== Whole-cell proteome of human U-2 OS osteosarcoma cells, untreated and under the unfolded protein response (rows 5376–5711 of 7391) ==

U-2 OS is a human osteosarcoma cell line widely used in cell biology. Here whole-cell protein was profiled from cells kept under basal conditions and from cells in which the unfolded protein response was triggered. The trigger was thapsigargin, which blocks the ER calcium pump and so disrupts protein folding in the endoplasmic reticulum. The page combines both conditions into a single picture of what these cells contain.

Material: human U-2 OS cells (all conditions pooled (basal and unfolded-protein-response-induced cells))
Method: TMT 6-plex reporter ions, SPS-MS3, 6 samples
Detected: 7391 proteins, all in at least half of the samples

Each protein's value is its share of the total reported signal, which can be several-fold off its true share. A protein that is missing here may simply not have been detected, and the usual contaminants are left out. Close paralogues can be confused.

Rank,Symbol,Amount (ppm)
5376,TRIM58,21
5377,GLTP,21
5378,STARD10,21
5379,WWTR1,21
5380,BSDC1,21
5381,FOXM1,21
5382,SENP6,21
5383,NSMCE1,21
5384,KBTBD4,21
5385,FAM32A,21
5386,NDC1,21
5387,SHPRH,21
5388,RHOQ,21
5389,SLC30A7,21
5390,KLHL9,21
5391,PTPN13,21
5392,MED6,20
5393,TAF1C,20
5394,NOMO2,20
5395,BCOR,20
5396,NUDT16L1,20
5397,RAPGEF1,20
5398,GNPTG,20
5399,ACADS,20
5400,KIF5A,20
5401,R3HDM4,20
5402,IFT81,20
5403,PLD3,20
5404,FNTB,20
5405,SEMA4C,20
5406,OPLAH,20
5407,LGMN,20
5408,TSR3,20
5409,NUDT11,20
5410,MARK3,20
5411,PBX2,20
5412,FBXL12,20
5413,PCYT1A,20
5414,UQCC4,20
5415,COA3,20
5416,PHF2,20
5417,PLEKHJ1,20
5418,TTC31,20
5419,CENPL,20
5420,SURF2,20
5421,SLC25A15,20
5422,NKIRAS2,20
5423,KLHL42,20
5424,PTGIS,20
5425,SYCE1,20
5426,PRAME,20
5427,ASB6,20
5428,RAB30,20
5429,GFM2,20
5430,RELL1,20
5431,ZFYVE27,20
5432,POTEJ,20
5433,CCDC32,20
5434,DNAJB14,20
5435,PHACTR2,20
5436,POLR3G,20
5437,SERPINE1,20
5438,TBP,20
5439,GOLPH3L,20
5440,FMNL1,20
5441,FSAF1,20
5442,RAB39B,20
5443,SHPK,20
5444,CDC37L1,20
5445,TRIM68,20
5446,PCGF5,20
5447,SIX4,20
5448,SLC33A1,20
5449,MFGE8,20
5450,RBMS1,20
5451,TXNDC15,20
5452,GEMIN2,19
5453,GPAT3,19
5454,RLIG1,19
5455,BOLA1,19
5456,CDYL2,19
5457,ATP6V1G1,19
5458,MORC3,19
5459,TARBP2,19
5460,OCLN,19
5461,NOPCHAP1,19
5462,ACSF3,19
5463,DMAC2,19
5464,CDR2,19
5465,AP1AR,19
5466,ABI3,19
5467,DENND2B,19
5468,HELZ2,19
5469,BRF1,19
5470,MTCL1,19
5471,CDKN2AIPNL,19
5472,LRCH1,19
5473,RNF167,19
5474,SIN3B,19
5475,TMEM131,19
5476,RASSF7,19
5477,TPPP,19
5478,ARHGAP18,19
5479,PRKCZ,19
5480,PTMS,19
5481,ZMYM1,19
5482,STK38L,19
5483,DGKA,19
5484,KIAA0513,19
5485,SP2,19
5486,TAF5L,19
5487,YAE1,19
5488,TMA7,19
5489,STX16,19
5490,BLOC1S4,19
5491,MLXIP,19
5492,RIOK3,19
5493,CLMN,19
5494,C1D,19
5495,PLEKHG4,19
5496,ARL4C,19
5497,TRAPPC5,19
5498,ATP6V1F,19
5499,PDLIM3,18
5500,RMI1,18
5501,SMG7,18
5502,ARL6IP6,18
5503,GPATCH2,18
5504,LAMP2,18
5505,MAU2,18
5506,TCF7L2,18
5507,HMGN4,18
5508,SNX14,18
5509,SUPT4H1,18
5510,RELB,18
5511,PAN3,18
5512,CSNK1D,18
5513,SYDE1,18
5514,SYTL4,18
5515,ZNF516,18
5516,PIBF1,18
5517,LIN7A,18
5518,NFATC2,18
5519,CLASRP,18
5520,FOXJ2,18
5521,YOD1,18
5522,ZDHHC20,18
5523,PEF1,18
5524,PPARD,18
5525,SNRPF,18
5526,CENPK,18
5527,AKR1C3,18
5528,LRRC8C,18
5529,GMEB2,18
5530,PHC1,18
5531,NOL12,18
5532,HMG20A,18
5533,MSL2,18
5534,ZNF507,18
5535,ENTPD6,18
5536,SH3BP5L,18
5537,AMOT,18
5538,FOCAD,18
5539,FAM133B,18
5540,GLIPR1,18
5541,IL17RA,18
5542,NDUFC2,18
5543,ALKBH1,18
5544,CDK14,18
5545,USF1,18
5546,OGFOD2,18
5547,SNAPIN,18
5548,REEP3,18
5549,AEBP1,18
5550,C1orf52,18
5551,SULT1A1,18
5552,CEP41,18
5553,SUMO4,18
5554,EBAG9,18
5555,C8orf33,18
5556,MFSD1,18
5557,RASA3,18
5558,SERPINE2,18
5559,TBC1D10A,18
5560,FANCG,18
5561,H1-5,18
5562,TAOK3,18
5563,WASHC3,18
5564,F8A1,18
5565,GBP1,18
5566,DYM,18
5567,PDE5A,18
5568,RNF14,18
5569,PHF1,17
5570,STK39,17
5571,C11orf98,17
5572,ZNF512B,17
5573,SELENOH,17
5574,DTNBP1,17
5575,TWNK,17
5576,SLX4,17
5577,PARD6G,17
5578,NPHP3,17
5579,SPIN1,17
5580,SMAP2,17
5581,H2BC12L,17
5582,PTPN18,17
5583,CARD10,17
5584,METTL18,17
5585,PKP3,17
5586,TUBGCP5,17
5587,CSTB,17
5588,TMEM168,17
5589,APH1A,17
5590,CD81,17
5591,ETV3,17
5592,UBE2E2,17
5593,ANO10,17
5594,ALG2,17
5595,MAPK12,17
5596,PTDSS2,17
5597,MCCC1,17
5598,XPA,17
5599,STIL,17
5600,ATG4B,17
5601,ZMAT2,17
5602,CUEDC2,17
5603,TRO,17
5604,NCKAP5L,17
5605,GALNS,17
5606,FKBP1A,17
5607,WASH2P,17
5608,ZNF24,17
5609,MYBL2,17
5610,PRDM2,17
5611,TOP3A,17
5612,KCNN4,17
5613,GGT7,17
5614,ELAVL2,17
5615,CFAP418,17
5616,MAN2C1,17
5617,HEATR3,17
5618,PARD6B,17
5619,EMB,17
5620,ZNF346,17
5621,TCF3,17
5622,VPS13A,17
5623,HPSE,17
5624,LSM12,17
5625,SCRN3,17
5626,PPP1R35,17
5627,KCTD5,17
5628,DOCK9,17
5629,RAB22A,17
5630,DCUN1D5,17
5631,CENPT,17
5632,MVB12A,17
5633,DIS3L,17
5634,TMEM245,17
5635,CMC2,17
5636,CLTCL1,17
5637,ZNHIT3,17
5638,ZNF428,17
5639,LCMT2,17
5640,NCOA7,17
5641,ZCCHC24,17
5642,CRTC1,16
5643,HSD17B8,16
5644,ALOX5,16
5645,ASF1B,16
5646,NEURL4,16
5647,AHCYL2,16
5648,KANSL1,16
5649,BUD13,16
5650,DAG1,16
5651,ATP12A,16
5652,XIAP,16
5653,KLK6,16
5654,MED22,16
5655,RAP2A,16
5656,TIMM29,16
5657,ATP5F1EP2,16
5658,SAP30L,16
5659,NDUFAF3,16
5660,FCHO2,16
5661,HSPA2,16
5662,LRBA,16
5663,GGNBP2,16
5664,CLCN7,16
5665,C1orf21,16
5666,USP40,16
5667,DDHD2,16
5668,LIN28B,16
5669,NHEJ1,16
5670,PPP1R16A,16
5671,ZFAND5,16
5672,AMD1,16
5673,RFTN1,16
5674,ST3GAL1,16
5675,SAV1,16
5676,SFXN4,16
5677,ZKSCAN8,16
5678,VHL,16
5679,HIKESHI,16
5680,CIB1,16
5681,HEATR5A,16
5682,PFDN5,16
5683,SEC22A,16
5684,PPP2R5C,16
5685,NRDE2,16
5686,TRIM59,16
5687,CLN5,16
5688,ZNF462,16
5689,ANKIB1,16
5690,BBLN,16
5691,LIMD2,16
5692,ZGPAT,16
5693,SP4,16
5694,TIFA,16
5695,EXOSC1,16
5696,COX6C,16
5697,UCK1,16
5698,TRAF7,16
5699,PXK,16
5700,CENPN,16
5701,CNOT8,16
5702,MTARC2,16
5703,GRAMD1A,16
5704,TTC17,16
5705,RAVER2,16
5706,PREX1,16
5707,SLC15A4,16
5708,RSL24D1,16
5709,ING1,16
5710,FBXO4,16
5711,WEE1,16